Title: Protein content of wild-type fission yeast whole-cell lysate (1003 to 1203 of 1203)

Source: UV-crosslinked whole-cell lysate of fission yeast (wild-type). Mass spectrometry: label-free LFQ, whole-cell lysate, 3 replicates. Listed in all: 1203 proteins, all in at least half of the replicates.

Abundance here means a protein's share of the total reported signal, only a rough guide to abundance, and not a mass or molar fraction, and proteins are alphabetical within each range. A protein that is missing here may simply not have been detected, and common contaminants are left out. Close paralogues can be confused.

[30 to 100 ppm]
gene	description
aro7	Chorismate mutase
pan6	Pantoate--beta-alanine ligase
pdp2	PWWP domain-containing protein2
rib1	Probable GTP cyclohydrolase-2
seb1	Rpb7-binding protein seb1
SPAC17C9.14	Uncharacterized protein C17C9.14
SPAC23C4.09c	Uncharacterized protein C23C4.09c
SPAC3H8.07c	Probable prefoldin subunit 3
SPBC119.15	GPN-loop GTPase 1
SPBC16E9.02c	CUE domain-containing protein 5
SPBC16E9.09c	Uncharacterized membrane protein C16E9.09c
SPBC215.10	Uncharacterized hydrolase C215.10
SPBC21C3.15c	Putative aldehyde dehydrogenase-like protein C21C3
SPBC337.03	UPF0400 protein C337.03
SPCC777.06c	Putative hydrolase C777.06c
sts5	Protein sts5
vps4	Suppressor protein of bem1/bed5 double mutants
ypt71	Ypt/Rab-type GTPase ypt71

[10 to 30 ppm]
symbol	protein name
aah3	Alpha-amylase 3
ags1	Cell wall alpha-1,3-glucan synthase ags1
aif1	Apoptosis-inducing factor 1
alp13	Chromatin modification-related protein eaf3
ape4	Aspartyl aminopeptidase 1
apm1	AP-1 complex subunit mu-1
ase1	Anaphase spindle elongation protein 1
asp1	Inositol hexakisphosphate and diphosphoinositol-pentakisphosphate kinase
bcp1	Peroxiredoxin bcp1
bdf1	SWR1 complex bromodomain subunit bdf1
bpl1	Biotin--protein ligase
bro1	Vacuolar protein-sorting protein bro1
bsu1	Vitamin B6 transporter bsu1
cbs2	5'-AMP-activated protein kinase subunit gamma
cdc15	Cell division control protein 15
cki3	Casein kinase I homolog 3
cnb1	Calcineurin subunit B
coq7	5-demethoxyubiquinone hydroxylase, mitochondrial
cym1	Presequence protease, mitochondrial
dnt1	Nucleolar protein dnt1
ecm14	Inactive metallocarboxypeptidase ecm14
emc1	ER membrane protein complex subunit 1
erg12	Mevalonate kinase
erv25	Endoplasmic reticulum vesicle protein 25
Ess1	UPF0587 protein C2D10.03c
exg3	Glucan 1,3-beta-glucosidase 3
fat1	Actin-interacting protein 3 homolog
fft3	ATP-dependent helicase fft3
fma1	Methionine aminopeptidase 1
fsf1	Sideroflexin fsf1
gal1	Galactokinase
gcn1	eIF-2-alpha kinase activator gcn1
gcn3	Translation initiation factor eIF2B subunit alpha
gls2	Glucosidase 2 subunit alpha
gpt1	UDP-glucose:glycoprotein glucosyltransferase
gtp1	GTP-binding protein 1
hal4	Serine/threonine-protein kinase hal4
hmg1	3-hydroxy-3-methylglutaryl-coenzyme A reductase
hse1	Class E vacuolar protein-sorting machinery protein hse1
imp2	Septation protein imp2
kap114	Importin subunit beta-5
kex1	Pheromone-processing carboxypeptidase kex1
lea1	U2 small nuclear ribonucleoprotein A'
lia1	Deoxyhypusine hydroxylase
ltv1	Protein LTV1
mal3	Microtubule integrity protein mal3
mud1	UBA domain-containing protein Mud1
mug143	Meiotically up-regulated gene 143 protein
mug157	Meiotically up-regulated gene 157 protein
mug35	Meiotically up-regulated gene 35 protein
mxr1	Probable peptide methionine sulfoxide reductase
ncb2	Negative cofactor 2 complex subunit beta
nit2	Probable hydrolase nit2
nmd3	60S ribosomal export protein nmd3
nnt1	Protein N-terminal and lysine N-methyltransferase efm7
nog1	Probable nucleolar GTP-binding protein 1
npl4	Nuclear protein localization protein 4
nudc	Nuclear movement protein nudc
nup211	Nucleoporin nup211
oaa1	Oxaloacetate tautomerase oaa1, mitochondrial
oac1	Mitochondrial oxaloacetate transport protein
ogm2	Dolichyl-phosphate-mannose--protein mannosyltransferase 2
pin1	Peptidyl-prolyl cis-trans isomerase pin1
ppk29	Serine/threonine-protein kinase ppk29
prp19	Pre-mRNA-processing factor 19
prp39	Pre-mRNA-processing factor 39
ptl2	Triacylglycerol lipase ptl2
pvg1	Pyruvyl transferase 1
pzh1	Serine/threonine-protein phosphatase PP-Z
qcr8	Cytochrome b-c1 complex subunit 8
qcr9	Cytochrome b-c1 complex subunit 9
qtr2	Queuine tRNA-ribosyltransferase accessory subunit 2
rcf2	Respiratory supercomplex factor 2 homolog C1565.01
rho3	GTP-binding protein rho3
rim1	Single-stranded DNA-binding protein rim1, mitochondrial
rpa49	DNA-directed RNA polymerase I subunit rpa49
rpb8	DNA-directed RNA polymerases I, II, and III subunit RPABC3
rpc19	DNA-directed RNA polymerases I and III subunit RPAC2
scw1	Cell wall integrity protein scw1
sds21	Serine/threonine-protein phosphatase PP1-2
sec72	ADP-ribosylation factor guanine nucleotide-exchange factor sec72
seh1	Nucleoporin seh1
slt1	Protein slt1
sly1	Protein sly1
snf7	Vacuolar-sorting protein snf7
SPAC1071.05	Histidine protein methyltransferase 1
SPAC1687.19c	Queuine tRNA-ribosyltransferase catalytic subunit
SPAC17H9.12c	Uncharacterized FAD-binding protein C17H9.12c
SPAC17H9.13c	Probable glutamate 5-kinase
SPAC1D4.02c	Uncharacterized protein C1D4.02c
SPAC1F12.04c	Uncharacterized protein C1F12.04c
SPAC227.05	Probable prefoldin subunit 4
SPAC22F8.05	Putative alpha,alpha-trehalose-phosphate synthase [UDP-forming] 100 kDa subunit
SPAC25B8.09	Uncharacterized methyltransferase C25B8.09
SPAC2E1P3.01	Zinc-type alcohol dehydrogenase-like protein C2E1P3.01
SPAC2F3.11	Putative exopolyphosphatase
SPAC4A8.14	Ribose-phosphate pyrophosphokinase 1
SPAC5H10.05c	Uncharacterized protein C5H10.05c
SPAC644.13c	Protein YIP4
SPAC664.03	RNA polymerase II-associated protein 1 homolog
SPAC806.02c	Probable cytosolic Fe-S cluster assembly factor SPAC806.02c
SPAC890.06	Probable nucleoporin C890.06
SPAC922.07c	Putative aldehyde dehydrogenase-like protein C922.07c
SPAC9E9.15	Uncharacterized protein C9E9.15
SPAP11E10.01	Uncharacterized protein P11E10.01
SPAP8A3.06	Splicing factor U2AF 23 kDa subunit
SPBC106.03	UPF0744 protein C106.03
SPBC115.03	Uncharacterized oxidoreductase C115.03
SPBC1347.09	Uncharacterized methyltransferase C1347.09
SPBC14F5.13c	Alkaline phosphatase
SPBC1778.07	Carnosine N-methyltransferase
SPBC1861.05	Pseudouridine-metabolizing bifunctional protein C1861.05
SPBC23E6.01c	Uncharacterized RNA-binding protein C23E6.01c
SPBC25B2.10	Universal stress protein A family protein C25B2.10
SPBC29A3.09c	Uncharacterized ABC transporter ATP-binding protein C29A3.09c
SPBC2A9.02	Uncharacterized protein C2A9.02
SPBC2A9.09	Phosducin-like protein C2A9.09
SPBC2F12.05c	Oxysterol-binding protein homolog C2F12.05c
SPBC31F10.16	Uncharacterized protein C31F10.16
SPBC354.04	Uncharacterized protein C354.04
SPBC3B8.09	Uncharacterized protein C3B8.09
SPBC725.03	Uncharacterized protein C725.03
SPBC725.05c	Uncharacterized pyrophosphatase/phosphodiesterase C725.05c
SPBC947.06c	Uncharacterized MFS-type transporter C947.06c
SPBC9B6.11c	Probable RNA exonuclease C9B6.11c
SPBP35G2.14	Pumilio domain-containing protein P35G2.14
SPCC126.11c	Uncharacterized RNA-binding protein C126.11c
SPCC1393.13	Damage-control phosphatase SPCC1393.13
SPCC14G10.04	Uncharacterized protein C14G10.04
SPCC191.01	Uncharacterized protein C191.01
SPCC4B3.03c	Uncharacterized protein C4B3.03c
SPCC553.06	Uncharacterized protein C553.06
SPCC576.02	Uncharacterized protein C576.02
SPCC61.03	ATP-dependent (S)-NAD(P)H-hydrate dehydratase
SPCC70.05c	Probable serine/threonine-protein kinase C70.05c
SPCC70.08c	Uncharacterized methyltransferase C70.08c
srp1	Pre-mRNA-splicing factor srp1
sur2	Sphingolipid C4-hydroxylase sur2
taf10	SAGA complex/transcription factor TFIID complex subunit Taf10
tam13	Uncharacterized protein tam13
tcd1	tRNA threonylcarbamoyladenosine dehydratase
tfg2	Transcription initiation factor IIF subunit beta
tim10	Mitochondrial import inner membrane translocase subunit tim10
tom22	Mitochondrial import receptor subunit tom22
trx2	Thioredoxin-2, mitochondrial
ubc11	Ubiquitin-conjugating enzyme E2-20 kDa
ubc8	Ubiquitin-conjugating enzyme E2 8
ubp2	Probable ubiquitin carboxyl-terminal hydrolase 2
ubp6	Ubiquitin carboxyl-terminal hydrolase 6
ubx2	UBX domain-containing protein 2
ucp6	UBA domain-containing protein 6
utp13	Probable U3 small nucleolar RNA-associated protein 13
utp5	U3 small nucleolar RNA-associated protein 5
vma7	V-type proton ATPase subunit F
vps5	Vacuolar protein sorting-associated protein vps5
ykt6	Synaptobrevin homolog ykt6
ypt2	GTP-binding protein ypt2

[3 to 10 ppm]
gene	description
dbp3	ATP-dependent RNA helicase dbp3
dml1	Protein dml1
erg8	Phosphomevalonate kinase
gid1	GID complex subunit 1
ino80	Chromatin-remodeling ATPase INO80
mak16	Protein mak16
mal1	Alpha-glucosidase
mia40	Mitochondrial intermembrane space import and assembly protein 40
nup146	Nucleoporin nup146
rfc3	Replication factor C subunit 3
rfc4	Replication factor C subunit 4
rrp43	Exosome complex component rrp43
rsa4	Ribosome assembly protein 4
scs7	Ceramide very long chain fatty acid hydroxylase scs7
SPAC11D3.18c	Uncharacterized transporter C11D3.18C
SPAC3H1.02c	Uncharacterized protein C3H1.02c
SPAC3H1.05	Probable CAAX prenyl protease 1
SPAC688.03c	Uncharacterized protein C688.03c
SPAC6G10.03c	Probable cardiolipin-specific deacylase 1, mitochondrial
SPBC18A7.01	Uncharacterized peptidase C18A7.01
SPCC1450.12	PX domain-containing protein C1450.12
ufd2	Ubiquitin conjugation factor E4
usp108	U1 snRNP-associated protein usp108
usp109	U1 snRNP-associated protein usp109
vps45	Vacuolar protein sorting-associated protein 45
wis1	Protein kinase wis1